Proteins of wild-type mouse brown adipose tissue (1 to 244 of 4648)

Brown adipose tissue from wild-type mice was lysed whole and its proteins measured by label-free data-independent mass spectrometry. Brown fat burns fatty acids in its abundant mitochondria to produce heat, using uncoupling protein 1 (UCP1). These mice were reference controls in a study of the ER membrane complex and fat storage.

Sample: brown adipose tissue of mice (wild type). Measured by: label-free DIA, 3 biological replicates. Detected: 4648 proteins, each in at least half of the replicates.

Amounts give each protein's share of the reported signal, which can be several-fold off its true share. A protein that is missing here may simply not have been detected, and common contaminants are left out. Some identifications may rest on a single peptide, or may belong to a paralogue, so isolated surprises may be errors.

Hemoglobin subunit beta-1 (Hbb-b1/Hbb-b2) [P02088]: 4.3%; Fatty acid-binding protein, adipocyte (Fabp4) [P04117]: 4.2%; Hemoglobin subunit alpha (Hba) [P01942]: 1.9%; Histone H2B type 2-E (H2bc21/H2bc18) [Q64524]: 1.6%; Glycerol-3-phosphate dehydrogenase [NAD(+)], cytoplasmic (Gpd1) [P13707]: 1.5%; Histone H2AX (H2ax/H2ac21/Hist1h2af) [P27661]: 1.5%; Albumin (Alb) [P07724]: 1.4%; Histone H4 (H4c1) [P62806]: 1.4%; Aconitate hydratase, mitochondrial (Aco2) [Q99KI0]: 1.4%; Cytochrome c oxidase subunit 2 (Mtco2) [P00405]: 1.3%; Electron transfer flavoprotein subunit beta (Etfb) [Q9DCW4]: 1.1%; 3-ketoacyl-CoA thiolase, mitochondrial (Acaa2) [Q8BWT1]: 1.1%; Fatty acid synthase (Fasn) [P19096]: 1.1%; Malate dehydrogenase, mitochondrial (Mdh2) [P08249]: 1%; Trifunctional enzyme subunit beta, mitochondrial (Hadhb) [Q99JY0]: 0.94%; Citrate synthase, mitochondrial (Cs) [Q9CZU6]: 0.87%; Trifunctional enzyme subunit alpha, mitochondrial (Hadha) [Q8BMS1]: 0.81%; Long-chain specific acyl-CoA dehydrogenase, mitochondrial (Acadl) [P51174]: 0.8%; Cytochrome c oxidase subunit 6B1 (Cox6b1) [P56391]: 0.7%; Electron transfer flavoprotein subunit alpha, mitochondrial (Etfa) [Q99LC5]: 0.69%; Carbonic anhydrase 3 (Ca3) [P16015]: 0.68%; Medium-chain specific acyl-CoA dehydrogenase, mitochondrial (Acadm) [P45952]: 0.67%; Histone H3.3C (H3-5/H3c1/H3c2/…) [P02301]: 0.67%; Succinate--CoA ligase [ADP/GDP-forming] subunit alpha, mitochondrial (Suclg1) [Q9WUM5]: 0.65%; Cytochrome b-c1 complex subunit 1, mitochondrial (Uqcrc1) [Q9CZ13]: 0.63%; Cytochrome c oxidase subunit 4 isoform 1, mitochondrial (Cox4i1) [P19783]: 0.63%; Mitochondrial brown fat uncoupling protein 1 (Ucp1) [P12242]: 0.59%; Cytochrome c oxidase subunit 6C (Cox6c) [Q9CPQ1]: 0.57%; Pyruvate dehydrogenase E1 component subunit alpha, somatic form, mitochondrial (Pdha1) [P35486]: 0.57%; Alpha-enolase (Eno1) [P17182]: 0.57%.
Very long-chain specific acyl-CoA dehydrogenase, mitochondrial (Acadvl) [P50544]: 0.56%; Glyceraldehyde-3-phosphate dehydrogenase (Gapdh) [P16858]: 0.53%; Hydroxyacyl-coenzyme A dehydrogenase, mitochondrial (Hadh) [Q61425]: 0.52%; Elongation factor 1-alpha 1 (Eef1a1/Eef1a2) [P10126]: 0.51%; Cytochrome c, somatic (Cycs) [P62897]: 0.49%; Isocitrate dehydrogenase [NAD] subunit alpha, mitochondrial (Idh3a) [Q9D6R2]: 0.48%; Cytochrome c oxidase subunit NDUFA4 (Ndufa4) [Q62425]: 0.48%; Cytochrome b-c1 complex subunit 2, mitochondrial (Uqcrc2) [Q9DB77]: 0.47%; Histone H2B type 2-B (H2bc18) [Q64525]: 0.46%; 2-oxoglutarate dehydrogenase complex component E1 (Ogdh) [Q60597]: 0.45%; Histone H2A type 1-F (Hist1h2af) [Q8CGP5]: 0.44%; Pyruvate kinase PKM (Pkm) [P52480]: 0.43%; Dihydrolipoyllysine-residue succinyltransferase component of 2-oxoglutarate dehydrogenase complex, mitochondrial (Dlst) [Q9D2G2]: 0.43%; Succinate--CoA ligase [ADP-forming] subunit beta, mitochondrial (Sucla2) [Q9Z2I9]: 0.42%; Dihydrolipoyllysine-residue acetyltransferase component of pyruvate dehydrogenase complex, mitochondrial (Dlat) [Q8BMF4]: 0.41%; Cytochrome b-c1 complex subunit Rieske, mitochondrial (Uqcrfs1) [Q9CR68]: 0.41%; Enoyl-CoA delta isomerase 1, mitochondrial (Eci1) [P42125]: 0.41%; Cytochrome c1, heme protein, mitochondrial (Cyc1) [Q9D0M3]: 0.39%; ATP-citrate synthase (Acly) [Q91V92]: 0.38%; ADP/ATP translocase 2 (Slc25a5) [P51881]: 0.38%; Dihydrolipoyl dehydrogenase, mitochondrial (Dld) [O08749]: 0.38%; Actin, cytoplasmic 1 (Actb/Actg1) [P60710]: 0.37%; Transketolase (Tkt) [P40142]: 0.36%; Cytochrome c, testis-specific (Cyct/Cycs) [P00015]: 0.34%; L-lactate dehydrogenase A chain (Ldha) [P06151]: 0.33%; Pyruvate dehydrogenase E1 component subunit beta, mitochondrial (Pdhb) [Q9D051]: 0.33%; Succinate dehydrogenase [ubiquinone] iron-sulfur subunit, mitochondrial (Sdhb) [Q9CQA3]: 0.33%; Fructose-bisphosphate aldolase A (Aldoa) [P05064]: 0.32%; Superoxide dismutase [Mn], mitochondrial (Sod2) [P09671]: 0.32%; Cytochrome b-c1 complex subunit 8 (Uqcrq) [Q9CQ69]: 0.32%.
10 kDa heat shock protein, mitochondrial (Hspe1) [Q64433]: 0.31%; Stress-70 protein, mitochondrial (Hspa9) [P38647]: 0.31%; Acetyl-CoA acetyltransferase, mitochondrial (Acat1) [Q8QZT1]: 0.3%; Vimentin (Vim) [P20152]: 0.29%; Enoyl-CoA hydratase, mitochondrial (Echs1) [Q8BH95]: 0.29%; Fumarate hydratase, mitochondrial (Fh) [P97807]: 0.29%; Isocitrate dehydrogenase [NADP] cytoplasmic (Idh1/Idh2) [O88844]: 0.29%; Cytochrome b-c1 complex subunit 7 (Uqcrb) [Q9D855]: 0.29%; 2,4-dienoyl-CoA reductase [(3E)-enoyl-CoA-producing], mitochondrial (Decr1) [Q9CQ62]: 0.29%; ADP/ATP translocase 1 (Slc25a4/Slc25a5/Slc25a31) [P48962]: 0.28%; Methylmalonate-semialdehyde/malonate-semialdehyde dehydrogenase [acylating], mitochondrial (Aldh6a1) [Q9EQ20]: 0.27%; Succinate dehydrogenase [ubiquinone] flavoprotein subunit, mitochondrial (Sdha) [Q8K2B3]: 0.27%; Glycerol-3-phosphate dehydrogenase, mitochondrial (Gpd2) [Q64521]: 0.27%; Alpha-1-antitrypsin 1-1 (Serpina1a/Serpina1b/Serpina1c/…) [P07758]: 0.27%; Mitochondrial carnitine/acylcarnitine carrier protein (Slc25a20) [Q9Z2Z6]: 0.27%; Short-chain specific acyl-CoA dehydrogenase, mitochondrial (Acads) [Q07417]: 0.27%; 60 kDa heat shock protein, mitochondrial (Hspd1) [P63038]: 0.27%; Malate dehydrogenase, cytoplasmic (Mdh1) [P14152]: 0.26%; Beta-actin-like protein 2 (Actbl2) [Q8BFZ3]: 0.26%; Cytochrome b-c1 complex subunit 9 (Uqcr10) [Q8R1I1]: 0.26%; Perilipin-1 (Plin1) [Q8CGN5]: 0.25%; Thioredoxin-dependent peroxide reductase, mitochondrial (Prdx3) [P20108]: 0.24%; Heat shock protein HSP 90-alpha (Hsp90aa1/Hsp90ab1) [P07901]: 0.23%; Heat shock protein HSP 90-beta (Hsp90ab1) [P11499]: 0.23%; ATP synthase F(1) complex subunit alpha, mitochondrial (Atp5f1a) [Q03265]: 0.23%; NADH-ubiquinone oxidoreductase 75 kDa subunit, mitochondrial (Ndufs1) [Q91VD9]: 0.22%; Laminin subunit gamma-1 (Lamc1) [P02468]: 0.22%; Ubiquitin-ribosomal protein eS31 fusion protein (Rps27a/Uba52) [P62983]: 0.21%; Peroxiredoxin-5, mitochondrial (Prdx5) [P99029]: 0.21%; Carboxylesterase 1C (Ces1c/Ces1d/Ces1f) [P23953]: 0.21%.
Pyruvate carboxylase, mitochondrial (Pc) [Q05920]: 0.19%; Platelet glycoprotein 4 (Cd36) [Q08857]: 0.19%; Fatty acid-binding protein, heart (Fabp3) [P11404]: 0.19%; Isocitrate dehydrogenase [NAD] subunit gamma 1, mitochondrial (Idh3g) [P70404]: 0.19%; Mitochondrial pyruvate carrier 2 (Mpc2) [Q9D023]: 0.18%; Caveolin-1 (Cav1) [P49817]: 0.18%; Mitochondrial pyruvate carrier 1 (Mpc1) [P63030]: 0.18%; Long-chain-fatty-acid--CoA ligase 1 (Acsl1/Acsl5) [P41216]: 0.18%; Carnitine O-palmitoyltransferase 1, muscle isoform (Cpt1b) [Q924X2]: 0.17%; NADH dehydrogenase [ubiquinone] 1 alpha subcomplex subunit 7 (Ndufa7) [Q9Z1P6]: 0.17%; NADH dehydrogenase [ubiquinone] iron-sulfur protein 3, mitochondrial (Ndufs3) [Q9DCT2]: 0.17%; Carboxylesterase 1D (Ces1d) [Q8VCT4]: 0.17%; Mitochondrial-processing peptidase subunit beta (Pmpcb/Uqcrc1) [Q9CXT8]: 0.17%; Phosphoglycerate kinase 1 (Pgk1) [P09411]: 0.17%; Peptidyl-prolyl cis-trans isomerase A (Ppia) [P17742]: 0.17%; Aldehyde dehydrogenase, mitochondrial (Aldh2) [P47738]: 0.17%; Propionyl-CoA carboxylase alpha chain, mitochondrial (Pcca) [Q91ZA3]: 0.16%; NADH dehydrogenase [ubiquinone] 1 alpha subcomplex subunit 13 (Ndufa13) [Q9ERS2]: 0.16%; Cytochrome c oxidase subunit 5B, mitochondrial (Cox5b) [P19536]: 0.16%; Glutamine synthetase (Glul) [P15105]: 0.16%; Electron transfer flavoprotein-ubiquinone oxidoreductase, mitochondrial (Etfdh) [Q921G7]: 0.16%; Peroxiredoxin-1 (Prdx1) [P35700]: 0.16%; MICOS complex subunit Mic60 (Immt) [Q8CAQ8]: 0.16%; Tricarboxylate transport protein, mitochondrial (Slc25a1) [Q8JZU2]: 0.16%; NADH dehydrogenase [ubiquinone] iron-sulfur protein 7, mitochondrial (Ndufs7) [Q9DC70]: 0.15%; NADH dehydrogenase [ubiquinone] 1 beta subcomplex subunit 11, mitochondrial (Ndufb11) [O09111]: 0.15%; L-lactate dehydrogenase B chain (Ldhb) [P16125]: 0.15%; Transaldolase (Taldo1) [Q93092]: 0.15%; Isocitrate dehydrogenase [NADP], mitochondrial (Idh2) [P54071]: 0.15%; Glycogen phosphorylase, brain form (Pygb/Pygl/Pygm) [Q8CI94]: 0.15%.
Histone H1.2 (H1-2/H1-4/H1-3) [P15864]: 0.15%; NADH dehydrogenase [ubiquinone] flavoprotein 2, mitochondrial (Ndufv2) [Q9D6J6]: 0.14%; NADH dehydrogenase [ubiquinone] iron-sulfur protein 2, mitochondrial (Ndufs2) [Q91WD5]: 0.14%; Adenylate kinase 2, mitochondrial (Ak2) [Q9WTP6]: 0.14%; 3-hydroxyisobutyrate dehydrogenase, mitochondrial (Hibadh) [Q99L13]: 0.14%; ATP synthase F(1) complex catalytic subunit beta, mitochondrial (Atp5f1b) [P56480]: 0.14%; Heat shock 70 kDa protein 1-like (Hspa1l/Hspa2/Hspa5/…) [P16627]: 0.14%; Heat shock cognate 71 kDa protein (Hspa8) [P63017]: 0.14%; Annexin A5 (Anxa5) [P48036]: 0.14%; Carnitine O-palmitoyltransferase 2, mitochondrial (Cpt2) [P52825]: 0.14%; Tubulin beta-4B chain (Tubb4b/Tubb4a) [P68372]: 0.14%; NADH dehydrogenase [ubiquinone] 1 beta subcomplex subunit 10 (Ndufb10) [Q9DCS9]: 0.14%; NADH dehydrogenase [ubiquinone] 1 alpha subcomplex subunit 9, mitochondrial (Ndufa9) [Q9DC69]: 0.13%; Non-selective voltage-gated ion channel VDAC2 (Vdac2) [Q60930]: 0.13%; Caveolae-associated protein 1 (Cavin1) [O54724]: 0.13%; Phosphoglycerate mutase 1 (Pgam1) [Q9DBJ1]: 0.13%; NADH dehydrogenase [ubiquinone] flavoprotein 1, mitochondrial (Ndufv1) [Q91YT0]: 0.13%; NADP-dependent malic enzyme (Me1) [P06801]: 0.13%; NADH dehydrogenase [ubiquinone] 1 alpha subcomplex subunit 8 (Ndufa8) [Q9DCJ5]: 0.13%; NADH dehydrogenase [ubiquinone] 1 beta subcomplex subunit 6 (Ndufb6) [Q3UIU2]: 0.13%; Histone H1.4 (H1-4) [P43274]: 0.13%; Propionyl-CoA carboxylase beta chain, mitochondrial (Pccb) [Q99MN9]: 0.13%; Cytochrome c oxidase subunit 5A, mitochondrial (Cox5a) [P12787]: 0.13%; Tubulin alpha-1C chain (Tuba1c) [P68373]: 0.13%; Tubulin alpha-4A chain (Tuba4a/Tuba1c/Tuba8) [P68368]: 0.12%; Neurofilament light polypeptide (Nefl/Nefm/Nefh/…) [P08551]: 0.12%; Cathepsin B (Ctsb) [P10605]: 0.12%; Prohibitin 1 (Phb1) [P67778]: 0.12%; NADH dehydrogenase [ubiquinone] 1 alpha subcomplex subunit 2 (Ndufa2) [Q9CQ75]: 0.12%; Glutamine amidotransferase-like class 1 domain-containing protein 3, mitochondrial (Gatd3) [Q9D172]: 0.12%.
1-acyl-sn-glycerol-3-phosphate acyltransferase beta (Agpat2) [Q8K3K7]: 0.12%; 14-3-3 protein sigma (Sfn/Ywhag/Ywhae/…) [O70456]: 0.12%; Peripherin (Prph/Vim) [P15331]: 0.12%; Acetyl-CoA carboxylase 1 (Acaca) [Q5SWU9]: 0.12%; 14-3-3 protein gamma (Ywhag) [P61982]: 0.12%; Prohibitin-2 (Phb2) [O35129]: 0.11%; Ras-related protein Rab-8A (Rab8a/Rab10/Rab8b/…) [P55258]: 0.11%; Acetyl-CoA carboxylase 2 (Acacb/Acaca) [E9Q4Z2]: 0.11%; Carnitine O-acetyltransferase (Crat) [P47934]: 0.11%; NADH dehydrogenase [ubiquinone] iron-sulfur protein 8, mitochondrial (Ndufs8) [Q8K3J1]: 0.11%; Serine protease inhibitor A3K (Serpina3k/Serpina3m) [P07759]: 0.11%; Galectin-1 (Lgals1) [P16045]: 0.11%; Long-chain-fatty-acid--CoA ligase 6 (Acsl6) [Q91WC3]: 0.1%; Elongation factor Tu, mitochondrial (Tufm) [Q8BFR5]: 0.1%; Atypical kinase COQ8A, mitochondrial (Coq8a) [Q60936]: 0.1%; NADH dehydrogenase [ubiquinone] 1 alpha subcomplex subunit 12 (Ndufa12) [Q7TMF3]: 0.1%; Apoptosis-inducing factor 1, mitochondrial (Aifm1) [Q9Z0X1]: 0.099%; Non-selective voltage-gated ion channel VDAC1 (Vdac1) [Q60932]: 0.099%; NADH dehydrogenase [ubiquinone] 1 beta subcomplex subunit 9 (Ndufb9) [Q9CQJ8]: 0.099%; Tubulin beta-1 chain (Tubb1/Tubb4b/Tubb5/…) [A2AQ07]: 0.098%; NADH dehydrogenase [ubiquinone] 1 alpha subcomplex subunit 10, mitochondrial (Ndufa10) [Q99LC3]: 0.098%; Fructose-bisphosphate aldolase C (Aldoc/Aldoa/Aldob) [P05063]: 0.096%; NADH dehydrogenase [ubiquinone] 1 alpha subcomplex subunit 11 (Ndufa11) [Q9D8B4]: 0.096%; Nucleoside diphosphate kinase A (Nme1/Nme2) [P15532]: 0.095%; Cytochrome c oxidase subunit 1 (Mtco1) [P00397]: 0.094%; Fatty acid-binding protein 5 (Fabp5) [Q05816]: 0.094%; EH domain-containing protein 2 (Ehd2) [Q8BH64]: 0.094%; Glycerol-3-phosphate dehydrogenase 1-like protein (Gpd1l) [Q3ULJ0]: 0.094%; LETM1 domain-containing protein 1 (Letmd1) [Q924L1]: 0.093%; 6-phosphogluconate dehydrogenase, decarboxylating (Pgd) [Q9DCD0]: 0.093%.
Glucose-6-phosphate isomerase (Gpi) [P06745]: 0.092%; NADH dehydrogenase [ubiquinone] iron-sulfur protein 5 (Ndufs5) [Q99LY9]: 0.092%; NADH dehydrogenase [ubiquinone] 1 beta subcomplex subunit 4 (Ndufb4) [Q9CQC7]: 0.091%; Acyl-CoA desaturase 1 (Scd1) [P13516]: 0.09%; Non-selective voltage-gated ion channel VDAC3 (Vdac3) [Q60931]: 0.09%; NADH dehydrogenase [ubiquinone] 1 subunit C2 (Ndufc2) [Q9CQ54]: 0.09%; Sorting and assembly machinery component 50 homolog (Samm50) [Q8BGH2]: 0.09%; Microsomal glutathione S-transferase 1 (Mgst1) [Q91VS7]: 0.09%; Succinate dehydrogenase cytochrome b560 subunit, mitochondrial (Sdhc) [Q9CZB0]: 0.089%; Caveolae-associated protein 2 (Cavin2) [Q63918]: 0.088%; Annexin A2 (Anxa2) [P07356]: 0.086%; Acyl-coenzyme A thioesterase 13 (Acot13) [Q9CQR4]: 0.086%; Acyl-CoA-binding protein (Dbi) [P31786]: 0.086%; Cytochrome c oxidase subunit 6A1, mitochondrial (Cox6a1) [P43024]: 0.085%; Peroxiredoxin-6 (Prdx6) [O08709]: 0.085%; Methylglutaconyl-CoA hydratase, mitochondrial (Auh) [Q9JLZ3]: 0.083%; Peroxiredoxin-2 (Prdx2) [Q61171]: 0.083%; Ethylmalonyl-CoA decarboxylase (Echdc1) [Q9D9V3]: 0.082%; Glycogen phosphorylase, liver form (Pygl) [Q9ET01]: 0.081%; Triosephosphate isomerase (Tpi1) [P17751]: 0.081%; Thyroid hormone-inducible hepatic protein (Thrsp) [Q62264]: 0.08%; NADH dehydrogenase [ubiquinone] 1 beta subcomplex subunit 7 (Ndufb7) [Q9CR61]: 0.08%; 3-hydroxyisobutyryl-CoA hydrolase, mitochondrial (Hibch) [Q8QZS1]: 0.079%; Probable D-lactate dehydrogenase, mitochondrial (Ldhd) [Q7TNG8]: 0.079%; Serotransferrin (Tf) [Q921I1]: 0.077%; Hormone-sensitive lipase (Lipe) [P54310]: 0.077%; MICOS complex subunit Mic26 (Apoo) [Q9DCZ4]: 0.077%; NADH dehydrogenase [ubiquinone] iron-sulfur protein 4, mitochondrial (Ndufs4) [Q9CXZ1]: 0.077%; Delta(3,5)-Delta(2,4)-dienoyl-CoA isomerase, mitochondrial (Ech1) [O35459]: 0.077%; CDGSH iron-sulfur domain-containing protein 1 (Cisd1) [Q91WS0]: 0.076%.
Isovaleryl-CoA dehydrogenase, mitochondrial (Ivd) [Q9JHI5]: 0.076%; GTP:AMP phosphotransferase AK3, mitochondrial (Ak3) [Q9WTP7]: 0.075%; Solute carrier family 25 member 3 (Slc25a3) [Q8VEM8]: 0.075%; Mitochondrial 2-oxoglutarate/malate carrier protein (Slc25a11) [Q9CR62]: 0.075%; 3-hydroxyacyl-CoA dehydrogenase type-2 (Hsd17b10) [O08756]: 0.074%; Cathepsin D (Ctsd) [P18242]: 0.074%; Mitochondrial carrier homolog 2 (Mtch2) [Q791V5]: 0.074%; Basigin (Bsg) [P18572]: 0.074%; Enoyl-[acyl-carrier-protein] reductase, mitochondrial (Mecr) [Q9DCS3]: 0.073%; NADH dehydrogenase [ubiquinone] 1 beta subcomplex subunit 3 (Ndufb3) [Q9CQZ6]: 0.072%; Cytochrome c oxidase subunit 7B, mitochondrial (Cox7b) [P56393]: 0.072%; NADH dehydrogenase [ubiquinone] 1 beta subcomplex subunit 5, mitochondrial (Ndufb5) [Q9CQH3]: 0.072%; D-dopachrome decarboxylase (Ddt) [O35215]: 0.071%; Translocator protein (Tspo) [P50637]: 0.07%; Phosphatidylethanolamine-binding protein 1 (Pebp1) [P70296]: 0.07%; Ras-related protein Rab-3D (Rab3d/Rab12/Rab8a/…) [P35276]: 0.07%; Heat shock-related 70 kDa protein 2 (Hspa2/Hspa8) [P17156]: 0.069%; Inorganic pyrophosphatase (Ppa1) [Q9D819]: 0.069%; Elongation factor 2 (Eef2) [P58252]: 0.068%; Amine oxidase [copper-containing] 3 (Aoc3) [O70423]: 0.068%; Methylcrotonoyl-CoA carboxylase subunit alpha, mitochondrial (Mccc1) [Q99MR8]: 0.067%; NADH dehydrogenase [ubiquinone] 1 alpha subcomplex subunit 6 (Ndufa6) [Q9CQZ5]: 0.066%; Citramalyl-CoA lyase, mitochondrial (Clybl) [Q8R4N0]: 0.066%; 3-oxoacyl-[acyl-carrier-protein] reductase (Cbr4) [Q91VT4]: 0.065%; Delta-1-pyrroline-5-carboxylate dehydrogenase, mitochondrial (Aldh4a1) [Q8CHT0]: 0.064%; Vitamin D-binding protein (Gc) [P21614]: 0.064%; NADH-ubiquinone oxidoreductase chain 5 (Mtnd5) [P03921]: 0.064%; ATP synthase F(0) complex subunit f, mitochondrial (Atp5mf) [P56135]: 0.063%; Calreticulin (Calr) [P14211]: 0.062%; ATP synthase F(0) complex subunit g, mitochondrial (Atp5mg) [Q9CPQ8]: 0.061%.
Phosphoglycerate mutase 2 (Pgam2/Pgam1) [O70250]: 0.061%; Phospholipid hydroperoxide glutathione peroxidase GPX4 (Gpx4) [O70325]: 0.061%; Histone H1.0 (H1-0) [P10922]: 0.061%; NADH dehydrogenase [ubiquinone] 1 beta subcomplex subunit 8, mitochondrial (Ndufb8) [Q9D6J5]: 0.061%.

Mitochondrial enzymes of fatty acid β-oxidation, the citric acid cycle and the respiratory chain fill much of the top, together with UCP1, adipocyte fatty acid-binding protein and lipogenic enzymes such as fatty acid synthase and ATP-citrate synthase. Hemoglobin and albumin come from blood in this well-vascularized tissue.